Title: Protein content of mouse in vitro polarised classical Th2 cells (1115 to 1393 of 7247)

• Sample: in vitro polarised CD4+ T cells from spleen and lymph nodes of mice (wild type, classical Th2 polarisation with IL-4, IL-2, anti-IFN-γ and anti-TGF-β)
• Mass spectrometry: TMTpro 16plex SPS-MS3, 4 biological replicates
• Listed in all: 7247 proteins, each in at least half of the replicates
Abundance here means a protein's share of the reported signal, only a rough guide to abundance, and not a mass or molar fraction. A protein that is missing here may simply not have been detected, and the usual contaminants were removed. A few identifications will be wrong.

Condensin-2 complex subunit G2 (Ncapg2): 0.022%; Actin-binding LIM protein 1 (Ablim1): 0.022%; Lymphocyte cytosolic protein 2 (Lcp2): 0.022%; CLIP-associating protein 2 (Clasp2): 0.022%; Pyruvate carboxylase, mitochondrial (Pc): 0.021%; RNA-binding protein 14 (Rbm14): 0.021%; NF-kappa-B-repressing factor (Nkrf): 0.021%; GA-binding protein subunit beta-1 (Gabpb1): 0.021%.
U2 snRNP-associated SURP motif-containing protein (U2surp): 0.021%; Selenocysteine-specific elongation factor (Eefsec): 0.021%; Cathepsin D (Ctsd): 0.021%; m7GpppX diphosphatase (Dcps): 0.021%; Ras GTPase-activating-like protein IQGAP2 (Iqgap2): 0.021%; Survival of motor neuron-related-splicing factor 30 (Smndc1): 0.021%; Proteasome subunit beta type-7 (Psmb7): 0.021%; [Pyruvate dehydrogenase (acetyl-transferring)] kinase isozyme 1, mitochondrial (Pdk1): 0.021%.
Serine/arginine-rich splicing factor 10 (Srsf10): 0.021%; RNA-binding motif protein, X chromosome (Rbmx): 0.021%; Peroxiredoxin-4 (Prdx4): 0.021%; Large ribosomal subunit protein eL33 (Rpl35a): 0.021%; Superoxide dismutase [Cu-Zn] (Sod1): 0.021%; Branched-chain-amino-acid aminotransferase, mitochondrial (Bcat2): 0.021%; AP-2 complex subunit mu (Ap2m1): 0.021%; Nucleoporin NUP35 (Nup35): 0.021%.
Synaptobrevin homolog YKT6 (Ykt6): 0.021%; Retinoblastoma-associated protein (Rb1): 0.021%; WD repeat-containing protein 26 (Wdr26): 0.021%; Apoptosis-associated speck-like protein containing a CARD (Pycard): 0.021%; Tumor protein D52 (Tpd52): 0.021%; Proteasome subunit beta type-1 (Psmb1): 0.021%; Cleavage and polyadenylation specificity factor subunit 3 (Cpsf3): 0.021%; T-cell differentiation antigen CD6 (Cd6): 0.021%.
Protein FAM76B (Fam76b): 0.021%; DNA-binding protein Ikaros (Ikzf1): 0.021%; Leucine-rich repeat flightless-interacting protein 1 (Lrrfip1): 0.021%; Leucine-rich repeat-containing protein 47 (Lrrc47): 0.021%; WD repeat-containing protein 43 (Wdr43): 0.021%; DNA primase large subunit (Prim2): 0.021%; U4/U6 small nuclear ribonucleoprotein Prp31 (Prpf31): 0.021%; Inositol 1,4,5-trisphosphate-gated calcium channel ITPR1 (Itpr1): 0.021%.
Eukaryotic translation initiation factor 3 subunit K (Eif3k): 0.021%; SR-related CTD-associated factor 11 (Scaf11): 0.021%; p21-activated protein kinase-interacting protein 1 (Pak1ip1): 0.021%; Cell division cycle protein 16 homolog (Cdc16): 0.021%; DDB1- and CUL4-associated factor 13 (Dcaf13): 0.021%; H-2 class I histocompatibility antigen, D-37 alpha chain (H2-T23): 0.021%; Coatomer subunit beta' (Copb2): 0.021%; Pseudouridylate synthase 7 homolog (Pus7): 0.021%.
Proline-serine-threonine phosphatase-interacting protein 1 (Pstpip1): 0.021%; Src kinase-associated phosphoprotein 1 (Skap1): 0.021%; Nucleolar protein 14 (Nop14): 0.021%; HEAT repeat-containing protein 3 (Heatr3): 0.021%; Pre-mRNA-splicing factor ATP-dependent RNA helicase PRP16 (Dhx38): 0.021%; DnaJ homolog subfamily C member 3 (Dnajc3): 0.021%; Phosducin-like protein 3 (Pdcl3): 0.021%; Protein phosphatase methylesterase 1 (Ppme1): 0.021%.
Probable ATP-dependent RNA helicase DDX49 (Ddx49): 0.021%; Glycerol-3-phosphate phosphatase (Pgp): 0.021%; E3 ubiquitin/ISG15 ligase TRIM25 (Trim25): 0.02%; Nipped-B-like protein (Nipbl): 0.02%; Serine/threonine-protein phosphatase 2A 65 kDa regulatory subunit A beta isoform (Ppp2r1b): 0.02%; Rho guanine nucleotide exchange factor 2 (Arhgef2): 0.02%; Ubiquitin carboxyl-terminal hydrolase 19 (Usp19): 0.02%; Sorting nexin-2 (Snx2): 0.02%.
Importin-11 (Ipo11): 0.02%; Hyaluronan mediated motility receptor (Hmmr): 0.02%; Leucine-rich repeat-containing protein 59 (Lrrc59): 0.02%; Large ribosomal subunit protein eL28 (Rpl28): 0.02%; Double-stranded RNA-specific adenosine deaminase (Adar): 0.02%; Glycogen [starch] synthase, muscle (Gys1): 0.02%; Splicing factor 3A subunit 3 (Sf3a3): 0.02%; Ubiquitin carboxyl-terminal hydrolase CYLD (Cyld): 0.02%.
High mobility group protein HMG-I/HMG-Y (Hmga1): 0.02%; L-lactate dehydrogenase B chain (Ldhb): 0.02%; Protein SDA1 homolog (Sdad1): 0.02%; Phosphatidylethanolamine-binding protein 1 (Pebp1): 0.02%; Citramalyl-CoA lyase, mitochondrial (Clybl): 0.02%; ATP-dependent zinc metalloprotease YME1L1 (Yme1l1): 0.02%; Core-binding factor subunit beta (Cbfb): 0.02%; Small ribosomal subunit protein uS9m (Mrps9): 0.02%.
AP-3 complex subunit delta-1 (Ap3d1): 0.02%; GTPase, IMAP family member 7 (Gimap7): 0.02%; mRNA export factor (Rae1): 0.02%; E3 UFM1-protein ligase 1 (Ufl1): 0.02%; Zinc finger CCCH domain-containing protein 15 (Zc3h15): 0.02%; E3 ubiquitin-protein ligase CBL-B (Cblb): 0.02%; Ataxin-2-like protein (Atxn2l): 0.02%; Protein transport protein Sec23A (Sec23a): 0.02%.
Polypeptide N-acetylgalactosaminyltransferase 1 (Galnt1): 0.02%; Purine nucleoside phosphorylase (Pnp): 0.02%; La-related protein 4 (Larp4): 0.02%; DNA primase small subunit (Prim1): 0.02%; Mitochondrial import receptor subunit TOM70 (Tomm70): 0.02%; Ribosomal RNA processing protein 1 homolog A (Rrp1): 0.02%; Cytochrome c oxidase subunit 5B, mitochondrial (Cox5b): 0.02%; Sacsin (Sacs): 0.02%.
Activated RNA polymerase II transcriptional coactivator p15 (Sub1): 0.02%; Drebrin-like protein (Dbnl): 0.02%; ATP synthase peripheral stalk subunit b, mitochondrial (Atp5pb): 0.02%; Histone deacetylase complex subunit SAP18 (Sap18): 0.02%; Septin-2 (Septin2): 0.02%; Succinyl-CoA:3-ketoacid coenzyme A transferase 1, mitochondrial (Oxct1): 0.02%; Translocation protein SEC63 homolog (Sec63): 0.02%; SHC SH2 domain-binding protein 1 (Shcbp1): 0.02%.
Superkiller complex protein 3 (Skic3): 0.02%; Histone-lysine N-methyltransferase SETD2 (Setd2): 0.02%; Phosphoribosyl pyrophosphate synthase-associated protein 2 (Prpsap2): 0.02%; Arf-GAP with coiled-coil, ANK repeat and PH domain-containing protein 1 (Acap1): 0.02%; cAMP-dependent protein kinase catalytic subunit alpha (Prkaca): 0.02%; Phosphatidylinositol 3-kinase catalytic subunit type 3 (Pik3c3): 0.02%; Proline-, glutamic acid- and leucine-rich protein 1 (Pelp1): 0.02%; Exportin-4 (Xpo4): 0.02%.
U3 small nucleolar RNA-associated protein 25 homolog (Utp25): 0.02%; Zinc finger CCCH domain-containing protein 14 (Zc3h14): 0.02%; D-beta-hydroxybutyrate dehydrogenase, mitochondrial (Bdh1): 0.02%; Zinc finger CCCH domain-containing protein 11A (Zc3h11a): 0.02%; TATA element modulatory factor (Tmf1): 0.02%; Ubiquitin conjugation factor E4 B (Ube4b): 0.02%; Very long-chain specific acyl-CoA dehydrogenase, mitochondrial (Acadvl): 0.02%; Synaptic vesicle membrane protein VAT-1 homolog (Vat1): 0.019%.
Basic leucine zipper transcriptional factor ATF-like (Batf): 0.019%; DNA helicase B (Helb): 0.019%; H/ACA ribonucleoprotein complex subunit 2 (Nhp2): 0.019%; ATPase family AAA domain-containing protein 5 (Atad5): 0.019%; 1-acyl-sn-glycerol-3-phosphate acyltransferase gamma (Agpat3): 0.019%; Microfibrillar-associated protein 1B (Mfap1b/Mfap1a): 0.019%; Phosphatidylinositol 4,5-bisphosphate 3-kinase catalytic subunit delta isoform (Pik3cd): 0.019%; Delta-aminolevulinic acid dehydratase (Alad): 0.019%.
Epidermal growth factor receptor substrate 15 (Eps15): 0.019%; Cytochrome b-c1 complex subunit 6, mitochondrial (Uqcrh): 0.019%; Guanine nucleotide-exchange factor SEC12 (Preb): 0.019%; Mitotic spindle assembly checkpoint protein MAD1 (Mad1l1): 0.019%; Ribosomal oxygenase 2 (Riox2): 0.019%; N-myc-interactor (Nmi): 0.019%; Serine/arginine-rich splicing factor 6 (Srsf6): 0.019%; Nuclear factor interleukin-3-regulated protein (Nfil3): 0.019%.
Guanine nucleotide-binding protein G(s) subunit alpha isoforms XLas (Gnas): 0.019%; Dual specificity mitogen-activated protein kinase kinase 1 (Map2k1): 0.019%; Prosaposin (Psap): 0.019%; CD2-associated protein (Cd2ap): 0.019%; Deoxynucleotidyltransferase terminal-interacting protein 2 (Dnttip2): 0.019%; Protein RER1 (Rer1): 0.019%; T-lymphocyte surface antigen Ly-9 (Ly9): 0.019%; U3 small nucleolar ribonucleoprotein protein MPP10 (Mphosph10): 0.019%.
Dolichyl-diphosphooligosaccharide--protein glycosyltransferase subunit STT3A (Stt3a): 0.019%; Core histone macro-H2A.1 (Macroh2a1): 0.019%; Guanine nucleotide-binding protein-like 1 (Gnl1): 0.019%; GRB10-interacting GYF protein 2 (Gigyf2): 0.019%; NADH dehydrogenase [ubiquinone] 1 alpha subcomplex subunit 13 (Ndufa13): 0.019%; Phospholipid hydroperoxide glutathione peroxidase GPX4 (Gpx4): 0.019%; Type II inositol 3,4-bisphosphate 4-phosphatase (Inpp4b): 0.019%; Protein SGT1 homolog (Sugt1): 0.019%.
Mitotic checkpoint protein BUB3 (Bub3): 0.019%; UDP-glucose 6-dehydrogenase (Ugdh): 0.019%; Stimulator of interferon genes protein (Sting1): 0.019%; Nuclear transport factor 2 (Nutf2): 0.019%; Small ribosomal subunit protein eS12 (Rps12): 0.019%; von Willebrand factor A domain-containing protein 8 (Vwa8): 0.019%; THUMP domain-containing protein 1 (Thumpd1): 0.019%; Pachytene checkpoint protein 2 homolog (Trip13): 0.019%.
SWI/SNF-related matrix-associated actin-dependent regulator of chromatin subfamily E member 1 (Smarce1): 0.019%; Adenine phosphoribosyltransferase (Aprt): 0.019%; Short-chain specific acyl-CoA dehydrogenase, mitochondrial (Acads): 0.019%; Mitochondrial import receptor subunit TOM40 homolog (Tomm40): 0.019%; (E3-independent) E2 ubiquitin-conjugating enzyme UBE2O (Ube2o): 0.019%; cAMP-dependent protein kinase type I-alpha regulatory subunit (Prkar1a): 0.019%; Complex I assembly factor ACAD9, mitochondrial (Acad9): 0.019%; Nucleolysin TIAR (Tial1): 0.019%.
Phenylalanine--tRNA ligase alpha subunit (Farsa): 0.019%; Septin-7 (Septin7): 0.019%; Proteasome activator complex subunit 2 (Psme2): 0.019%; Oxysterol-binding protein-related protein 8 (Osbpl8): 0.019%; Lysine-specific demethylase 5B (Kdm5b): 0.019%; Parafibromin (Cdc73): 0.019%; BRCA2 and CDKN1A-interacting protein (Bccip): 0.019%; Inositol 1,4,5-trisphosphate-gated calcium channel ITPR3 (Itpr3): 0.019%.
Thymidylate synthase (Tyms): 0.019%; Fibronectin (Fn1): 0.019%; Lysine-specific histone demethylase 1A (Kdm1a): 0.019%; Guanine nucleotide-binding protein G(i) subunit alpha-3 (Gnai3): 0.019%; Acidic leucine-rich nuclear phosphoprotein 32 family member E (Anp32e): 0.019%; 5'-nucleotidase domain-containing protein 1 (Nt5dc1): 0.019%; Signal transducer and transcription activator 6 (Stat6): 0.019%; WW domain-binding protein 11 (Wbp11): 0.019%.
Dual specificity mitogen-activated protein kinase kinase 2 (Map2k2): 0.019%; Caspase-6 (Casp6): 0.019%; Transformer-2 protein homolog beta (Tra2b): 0.019%; Eukaryotic translation initiation factor 4E type 2 (Eif4e2): 0.019%; Monocarboxylate transporter 1 (Slc16a1): 0.019%; Serine/arginine-rich splicing factor 7 (Srsf7): 0.018%; Mini-chromosome maintenance complex-binding protein (Mcmbp): 0.018%; Ras-related C3 botulinum toxin substrate 1 (Rac1/Rac3): 0.018%.
Microtubule-associated protein 1S (Map1s): 0.018%; 26S proteasome non-ATPase regulatory subunit 14 (Psmd14): 0.018%; Acyl-CoA 6-desaturase (Fads2): 0.018%; Myosin light polypeptide 6 (Myl6): 0.018%; Kinesin-like protein KIF20B (Kif20b): 0.018%; RNA polymerase-associated protein CTR9 homolog (Ctr9): 0.018%; 2-amino-3-ketobutyrate coenzyme A ligase, mitochondrial (Gcat): 0.018%; Lys-63-specific deubiquitinase BRCC36 (Brcc3): 0.018%.
Actin-related protein 2 (Actr2): 0.018%; URB2 ribosome biogenesis 2 homolog (S. cerevisiae) (Urb2): 0.018%; U3 small nucleolar RNA-associated protein 6 homolog (Utp6): 0.018%; Polyribonucleotide nucleotidyltransferase 1, mitochondrial (Pnpt1): 0.018%; Hippocalcin-like protein 1 (Hpcal1/Hpca): 0.018%; Protein CIP2A (Cip2a): 0.018%; RAC-alpha serine/threonine-protein kinase (Akt1): 0.018%; 14-3-3 protein eta (Ywhah): 0.018%.
Caspase-8 (Casp8): 0.018%; Ras-related protein Rab-5A (Rab5a): 0.018%; Nucleolar protein 6 (Nol6): 0.018%; Phosphatidylinositol transfer protein alpha isoform (Pitpna): 0.018%; Translation initiation factor eIF2B subunit beta (Eif2b2): 0.018%; DAZ-associated protein 1 (Dazap1): 0.018%; Flap endonuclease 1 (Fen1): 0.018%; Supervillin (Svil): 0.018%.
Replication factor C subunit 3 (Rfc3): 0.018%; Nucleolar complex protein 2 homolog (Noc2l): 0.018%; ADP-ribosylation factor 6 (Arf6): 0.018%; General transcription factor 3C polypeptide 1 (Gtf3c1): 0.018%; Fatty acid CoA ligase Acsl3 (Acsl3): 0.018%; UV excision repair protein RAD23 homolog A (Rad23a): 0.018%; Cellular retinoic acid-binding protein 2 (Crabp2): 0.018%; Deoxyuridine 5'-triphosphate nucleotidohydrolase (Dut): 0.018%.
Receptor-interacting serine/threonine-protein kinase 3 (Ripk3): 0.018%; Replication factor C subunit 2 (Rfc2): 0.018%; DNA-dependent protein kinase catalytic subunit (Prkdc): 0.018%; 6-phosphofructo-2-kinase/fructose-2, 6-biphosphatase 3 splice variant 2 (Pfkfb3): 0.018%; ATP-dependent clpX-like chaperone, mitochondrial (Clpx): 0.018%; GRIP1-associated protein 1 (Gripap1): 0.018%; ADP-ribosylation factor-like protein 2 (Arl2): 0.018%; Pre-mRNA-splicing factor CWC22 homolog (Cwc22): 0.018%.
Flotillin-1 (Flot1): 0.018%; Pre-mRNA-processing factor 17 (Cdc40): 0.018%; Poly(A) polymerase alpha (Papola): 0.018%; Peptidyl-prolyl cis-trans isomerase-like 4 (Ppil4): 0.018%; Nucleoside diphosphate kinase B (Nme2): 0.018%; Serine/threonine-protein phosphatase 5 (Ppp5c): 0.018%; COP9 signalosome complex subunit 4 (Cops4): 0.018%; Protein kinase C beta type (Prkcb): 0.018%.
Dehydrogenase/reductase SDR family member 7B (Dhrs7b): 0.018%; Bcl-2-associated transcription factor 1 (Bclaf1): 0.018%; N-alpha-acetyltransferase 25, NatB auxiliary subunit (Naa25): 0.018%; Calpain small subunit 1 (Capns1): 0.018%; Chromodomain-helicase-DNA-binding protein 8 (Chd8): 0.018%; Proteasome subunit beta type-6 (Psmb6): 0.018%; H/ACA ribonucleoprotein complex subunit 1 (Gar1): 0.018%; RNA-splicing ligase RtcB homolog (Rtcb): 0.018%.
Nuclear pore glycoprotein p62 (Nup62): 0.018%; COP9 signalosome complex subunit 3 (Cops3): 0.018%; Sepiapterin reductase (Spr): 0.018%; Ras-related protein Rab-18 (Rab18): 0.018%; SEC24 homolog B, COPII coat complex component (Sec24b): 0.018%; Differentially expressed in FDCP 6 (Def6): 0.018%; CCA tRNA nucleotidyltransferase 1, mitochondrial (Trnt1): 0.018%; AP-1 complex subunit mu-1 (Ap1m1): 0.018%.
Ribosomal biogenesis protein LAS1L (Las1l): 0.018%; Zinc phosphodiesterase ELAC protein 2 (Elac2): 0.018%; Intersectin-2 (Itsn2): 0.018%; Sarcoplasmic/endoplasmic reticulum calcium ATPase 3 (Atp2a3): 0.018%; Prostaglandin E synthase 3 (Ptges3): 0.018%; Protein PBDC1 (Pbdc1): 0.018%; Kinesin-like protein (Kifc5b): 0.017%; Proteasomal ubiquitin receptor ADRM1 (Adrm1): 0.017%.
Neuroblastoma amplified sequence (Nbas): 0.017%; Granzyme B(G,H) (Gzmb): 0.017%; eIF5-mimic protein 1 (Bzw2): 0.017%; Polymerase delta-interacting protein 2 (Poldip2): 0.017%; Serine-protein kinase ATM (Atm): 0.017%; AT-rich interactive domain-containing protein 5A (Arid5a): 0.017%; Serine/arginine-rich splicing factor 9 (Srsf9): 0.017%; PHD finger protein 3 (Phf3): 0.017%.
Inosine triphosphate pyrophosphatase (Itpa): 0.017%; Regulator of G-protein signaling 10 (Rgs10): 0.017%; Phosphoribosyl pyrophosphate synthase-associated protein 1 (Prpsap1): 0.017%; Eukaryotic translation initiation factor 3 subunit J-A (Eif3j1/Eif3j2): 0.017%; Death-inducer obliterator 1 (Dido1): 0.017%; COP9 signalosome complex subunit 5 (Cops5): 0.017%; Kinesin-like protein KIF21B (Kif21b): 0.017%.